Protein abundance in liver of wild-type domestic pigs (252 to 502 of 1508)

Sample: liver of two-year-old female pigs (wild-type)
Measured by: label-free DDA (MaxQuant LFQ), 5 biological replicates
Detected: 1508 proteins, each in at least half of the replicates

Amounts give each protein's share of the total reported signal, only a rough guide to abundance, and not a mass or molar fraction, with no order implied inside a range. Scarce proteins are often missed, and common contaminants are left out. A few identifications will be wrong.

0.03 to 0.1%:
ABAT (4-aminobutyrate aminotransferase, mitochondrial); ACTA1 (Actin, alpha skeletal muscle); ANXA2 (Annexin A2); ATP1A1 (Sodium/potassium-transporting ATPase subunit alpha-1); DLD (Dihydrolipoyl dehydrogenase, mitochondrial); ESD (S-formylglutathione hydrolase); FH (Fumarate hydratase, mitochondrial); GDI2 (Rab GDP dissociation inhibitor beta); GLRX (Glutaredoxin-1); GPX1 (Glutathione peroxidase 1); HMGB1 (High mobility group protein B1); HMGCS2 (Hydroxymethylglutaryl-CoA synthase, mitochondrial); HPX (Hemopexin); HSPA1B (Heat shock 70 kDa protein 1B); LDHA (L-lactate dehydrogenase A chain); LDHB (L-lactate dehydrogenase B chain); MIF (Macrophage migration inhibitory factor); MYL6 (Myosin light polypeptide 6); NME2 (Nucleoside diphosphate kinase B); NP_001032227 (bile salt sulfotransferase); NP_001032810 (cathepsin D precursor); NP_001033089 (peptidyl-prolyl cis-trans isomerase FKBP1A); NP_001116547 (aldo-keto reductase family 1 member C4); NP_001116561 (complement C4-A precursor); NP_001124208 (bifunctional purine biosynthesis protein PURH); NP_001161113 (copper transport protein ATOX1).
NP_001183950 (hydroxysteroid dehydrogenase-like protein 2); NP_001229990 (alpha-actinin-1); NP_001230233 (sterol 26-hydroxylase, mitochondrial); NP_001230339 (endoribonuclease LACTB2); NP_001230351 (ATP-dependent (S)-NAD(P)H-hydrate dehydratase isoform 2); NP_001230485 (prohibitin-2); NP_001230554 (carboxylesterase 3 precursor); NP_001231042 (fibrinogen beta chain precursor); NP_001231053 (UDP-glucuronosyltransferase 2B31 precursor); NP_001231345 (profilin-1); NP_001231461 (dehydrogenase/reductase SDR family member 11); NP_001231762 (alcohol dehydrogenase class-3); NP_001231795 (60S acidic ribosomal protein P2); NP_001231864 (transaldolase); NP_001272902 (enoyl-CoA delta isomerase 1, mitochondrial); NP_001272903 (xanthine dehydrogenase/oxidase); NP_001335901 (trifunctional enzyme subunit beta, mitochondrial); NP_999292 (superoxide dismutase); POR (NADPH--cytochrome P450 reductase); RACK1 (Small ribosomal subunit protein RACK1); RNH1 (Ribonuclease inhibitor); RPL6 (Large ribosomal subunit protein eL6); RPN1 (Dolichyl-diphosphooligosaccharide--protein glycosyltransferase subunit 1); RPN2 (Dolichyl-diphosphooligosaccharide--protein glycosyltransferase subunit 2); RPS3 (Small ribosomal subunit protein uS3); RPSA (Small ribosomal subunit protein uS2).
SUCLG1 (Succinate--CoA ligase [ADP/GDP-forming] subunit alpha, mitochondrial); TMSB4 (Thymosin beta-4); TPM4 (Tropomyosin alpha-4 chain); TUBA1B (Tubulin alpha-1B chain); TUBB (Tubulin beta chain); TXN (Thioredoxin); VCL (Vinculin); VDAC1 (Non-selective voltage-gated ion channel VDAC1); VDAC2 (Non-selective voltage-gated ion channel VDAC2); XP_001924714 (GTP:AMP phosphotransferase AK3, mitochondrial isoform X1); XP_001924800 (acyl-CoA dehydrogenase family member 11); XP_001925971 (plastin-3); XP_001927404 (peroxiredoxin-4 isoform X1); XP_001927992 (lactoylglutathione lyase); XP_001928380 (acetyl-CoA acetyltransferase, cytosolic); XP_003124563 (elongation factor Tu, mitochondrial); XP_003124603 (cytochrome b-c1 complex subunit 2, mitochondrial); XP_003125080 (sepiapterin reductase); XP_003125105 (poly(rC)-binding protein 1); XP_003125348 (ketohexokinase isoform X6); XP_003125999 (tetratricopeptide repeat protein 38 isoform X3); XP_003127605 (6-phosphogluconate dehydrogenase, decarboxylating); XP_003128958 (phosphoglucomutase-2); XP_003129051 (electron transfer flavoprotein-ubiquinone oxidoreductase, mitochondrial isoform X1); XP_003130142 (dimethylaniline monooxygenase); XP_003354938 (glucokinase regulatory protein isoform X2).
XP_003355292 (ATP synthase F(0) complex subunit B1, mitochondrial); XP_003357000 (UDP-glucuronosyltransferase 2B31); XP_003358947 (T-complex protein 1 subunit theta); XP_003359054 (ES1 protein homolog, mitochondrial); XP_003359289 (adenosine kinase isoform X3); XP_003481811 (acyl-CoA synthetase short-chain family member 3, mitochondrial isoform X1); XP_003483583 (phosphoglycerate mutase 1); XP_005653132 (dimethylaniline monooxygenase); XP_005656108 (hydroxymethylglutaryl-CoA lyase, mitochondrial isoform X3); XP_005656508 (legumain); XP_005660829 (neutral alpha-glucosidase AB isoform X3); XP_005660855 (elongation factor 1-gamma); XP_005661680 (histidine triad nucleotide-binding protein 1); XP_005662019 (14-3-3 protein gamma); XP_005666120 (heat shock protein HSP 90-beta isoform X1); XP_005666181 (cytochrome P450 1A2 isoform X1); XP_005669743 (peroxisomal acyl-coenzyme A oxidase 2 isoform X1); XP_005670865 (SEC14-like protein 2 isoform X1); XP_005673018 (14-3-3 protein beta/alpha); XP_013833854 (serpin A3-8); XP_013843394 (asialoglycoprotein receptor 1 isoform X1); XP_013844371 (putative hydroxypyruvate isomerase isoform X2); XP_013844819 (3-hydroxybutyrate dehydrogenase type 2); XP_013849757 (glycine N-phenylacetyltransferase); XP_013851302 (fumarylacetoacetate hydrolase domain-containing protein 2); XP_020918145 (cytosolic non-specific dipeptidase isoform X1).
XP_020919682 (heterogeneous nuclear ribonucleoprotein K isoform X2); XP_020920661 (ATP synthase subunit gamma, mitochondrial isoform X1); XP_020921753 (ATP synthase subunit d, mitochondrial isoform X2); XP_020921798 (rho GDP-dissociation inhibitor 1 isoform X2); XP_020922661; XP_020922794 (prohibitin); XP_020923476 (eukaryotic translation initiation factor 5A-1 isoform X2); XP_020925290 (arylacetamide deacetylase-like isoform X2); XP_020925750 (D-beta-hydroxybutyrate dehydrogenase, mitochondrial); XP_020926795 (60S ribosomal protein L7a); XP_020928520 (serine dehydratase-like); XP_020930776 (peroxisomal trans-2-enoyl-CoA reductase); XP_020931400 (collagen alpha-3(VI) chain); XP_020934142 (alpha-aminoadipic semialdehyde synthase, mitochondrial isoform X1); XP_020934292 (staphylococcal nuclease domain-containing protein 1); XP_020934829 (caldesmon isoform X8); XP_020934876 (3-hydroxyisobutyrate dehydrogenase, mitochondrial); XP_020935134 (apoptosis-inducing factor 1, mitochondrial isoform X1); XP_020936397 (filamin-A isoform X10); XP_020939257 (phylloquinone omega-hydroxylase CYP4F2-like isoform X1); XP_020941351 (apolipoprotein B-100 isoform X1); XP_020942490 (hydroxyacylglutathione hydrolase, mitochondrial isoform X8); XP_020943280 (aldehyde dehydrogenase family 8 member A1); XP_020943663 (fructose-bisphosphate aldolase A isoform X4); XP_020944416 (14-3-3 protein zeta/delta isoform X1); XP_020945718 (glutathione S-transferase Mu 1-like isoform X2).
XP_020947434 (methyltransferase-like protein 7B); XP_020948034 (pregnancy zone protein); XP_020949216 (liver carboxylesterase isoform X1); XP_020950947 (GDH/6PGL endoplasmic bifunctional protein isoform X3); XP_020951155 (basement membrane-specific heparan sulfate proteoglycan core protein isoform X17); XP_020951556 (splicing factor, proline- and glutamine-rich isoform X1); XP_020955500 (histone H2B type 1); XP_020955819 (thioredoxin domain-containing protein 5); XP_020956729 (cytosolic beta-glucosidase); XP_020957063 (UDP-glucuronosyltransferase 2B31-like); XP_020957068 (UDP-glucuronosyltransferase 2C1); XP_020957143 (fibrinogen alpha chain isoform X2); XP_020957898 (corticosteroid 11-beta-dehydrogenase isozyme 1 isoform X1); XP_020957931 (serum paraoxonase/lactonase 3 isoform X3); XP_020958059 (calcium-binding mitochondrial carrier protein Aralar2 isoform X5).

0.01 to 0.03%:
ANPEP (Aminopeptidase N); ANXA4 (Annexin A4); ATP5PO (ATP synthase peripheral stalk subunit OSCP, mitochondrial); CNPY3 (Protein canopy homolog 3); CYP3A29 (Cytochrome P450 3A29); DDC (Aromatic-L-amino-acid decarboxylase); DDOST (Dolichyl-diphosphooligosaccharide--protein glycosyltransferase 48 kDa subunit); GLUL (Glutamine synthetase); GULO (L-gulonolactone oxidase); HEBP1 (Heme-binding protein 1); HSD3B (3 beta-hydroxysteroid dehydrogenase/Delta 5-->4-isomerase); NP_001026966 (2-5-oligoadenylate synthase 2); NP_001090886 (solute carrier family 2, facilitated glucose transporter member 2); NP_001093665 (eukaryotic initiation factor 4A-II); NP_001106914 (enoyl-CoA delta isomerase 2, mitochondrial); NP_001107756 (60S ribosomal protein L5); NP_001123430 (antithrombin-III precursor); NP_001131101 (endoplasmic reticulum resident protein 44 precursor); NP_001137167 (acetyl-coenzyme A synthetase, cytoplasmic); NP_001163991 (T-complex protein 1 subunit beta); NP_001191212 (40S ribosomal protein S4, X isoform); NP_001230274 (60S ribosomal protein L13); NP_001230356 (T-complex protein 1 subunit alpha); NP_001230581 (proteasome subunit alpha type-7); NP_001230799 (putative L-aspartate dehydrogenase).
NP_001231109 (T-complex protein 1 subunit gamma); NP_001231379 (nucleoside diphosphate kinase 3 isoform 2 precursor); NP_001231568 (histidine-rich glycoprotein precursor); NP_001233172 (carnitine O-palmitoyltransferase 2, mitochondrial precursor); NP_001265679 (UDP glucuronosyltransferase 1 family, polypeptide A6 precursor); NP_998930 (sulfotransferase 1A3); NP_999578 (cytochrome P450 2B22 precursor); PLG (Plasminogen); PSME1 (Proteasome activator complex subunit 1); PSME2 (Proteasome activator complex subunit 2); RPL27 (Large ribosomal subunit protein eL27); RPLP0 (Large ribosomal subunit protein uL10); RPLP1 (Large ribosomal subunit protein P1); RPS12 (Small ribosomal subunit protein eS12); RPS16 (Small ribosomal subunit protein uS9); SAR1B (Small COPII coat GTPase SAR1B); SDHB (Succinate dehydrogenase [ubiquinone] iron-sulfur subunit, mitochondrial); SFXN1 (Sideroflexin-1); XP_001924218 (carbonic anhydrase 1); XP_001926664 (cytochrome b-c1 complex subunit 1, mitochondrial isoform X4); XP_001927122 (adipocyte plasma membrane-associated protein); XP_001927840 (carbonic anhydrase 2); XP_003123223 (transmembrane protein 205 isoform X2); XP_003125651 (hydroxyacid-oxoacid transhydrogenase, mitochondrial); XP_003126081 (2-amino-3-ketobutyrate coenzyme A ligase, mitochondrial isoform X1).
XP_003128108 (40S ribosomal protein S8); XP_003129141 (starch-binding domain-containing protein 1); XP_003131820 (60S ribosomal protein L23a); XP_003133882 (serine--pyruvate aminotransferase); XP_003353925 (mitochondrial carrier homolog 2); XP_003357019 (vitamin D-binding protein); XP_003360037 (protein-glutamine gamma-glutamyltransferase 2); XP_003481579 (hsc70-interacting protein); XP_003482167 (leukocyte elastase inhibitor); XP_003483480 (endoplasmic reticulum resident protein 29); XP_005652426 (alpha-2-HS-glycoprotein); XP_005652964 (acetolactate synthase-like protein isoform X2); XP_005655354 (60S ribosomal protein L8); XP_005656566 (UDP-glucuronosyltransferase 2A3 isoform X1); XP_005657669 (hydroxymethylglutaryl-CoA synthase, cytoplasmic isoform X2); XP_005659919 (60S ribosomal protein L4); XP_005660499 (60S ribosomal protein L12); XP_005666204 (cytochrome c oxidase subunit 5A, mitochondrial); XP_005667358 (acetyl-CoA acetyltransferase, mitochondrial isoform X1); XP_005668259 (enoyl-CoA hydratase domain-containing protein 3, mitochondrial); XP_005670843 (protein NipSnap homolog 1); XP_005674023 (sterol-4-alpha-carboxylate 3-dehydrogenase, decarboxylating isoform X1); XP_005674061 (B-cell receptor-associated protein 31 isoform X2); XP_013835617 (glyoxalase domain-containing protein 4); XP_013849669 (neuroblast differentiation-associated protein AHNAK).
XP_020920002 (mitochondrial amidoxime-reducing component 1 isoform X6); XP_020922814 (collagen alpha-1(I) chain isoform X3); XP_020923708 (dehydrogenase/reductase SDR family member 7B isoform X2); XP_020923940 (erythrocyte band 7 integral membrane protein); XP_020926755 (collagen alpha-1(VI) chain); XP_020928360 (GTP-binding nuclear protein Ran); XP_020929135 (arsenite methyltransferase isoform X2); XP_020929679 (cytochrome P450 2C42); XP_020930797 (heterogeneous nuclear ribonucleoprotein A3 isoform X5); XP_020930925 (vigilin); XP_020931923 (3-hydroxyisobutyryl-CoA hydrolase, mitochondrial isoform X2); XP_020932224 (T-complex protein 1 subunit epsilon isoform X1); XP_020934812 (calnexin isoform X1); XP_020936016 (ubiquitin-like modifier-activating enzyme 1); XP_020938415 (coronin-1B); XP_020939350 (very-long-chain enoyl-CoA reductase isoform X2); XP_020942455 (40S ribosomal protein S2); XP_020943020 (retinol dehydrogenase 12-like isoform X1); XP_020945244 (transgelin-2); XP_020946001 (N(G),N(G)-dimethylarginine dimethylaminohydrolase 1 isoform X1); XP_020946119 (elongation factor 1-delta isoform X2); XP_020946556 (protein canopy homolog 2 isoform X1); XP_020947945 (sulfide:quinone oxidoreductase, mitochondrial isoform X1); XP_020949080 (mitochondrial enolase superfamily member 1 isoform X1); XP_020949365 (cytochrome c oxidase subunit 4 isoform 1, mitochondrial).
XP_020949443 (probable D-lactate dehydrogenase, mitochondrial); XP_020950448 (myosin-14 isoform X6); XP_020951502 (adenylate kinase 2, mitochondrial isoform X2); XP_020952282 (enoyl-CoA hydratase domain-containing protein 2, mitochondrial isoform X7); XP_020955529 (protein ERGIC-53); XP_020956671 (WD repeat-containing protein 1).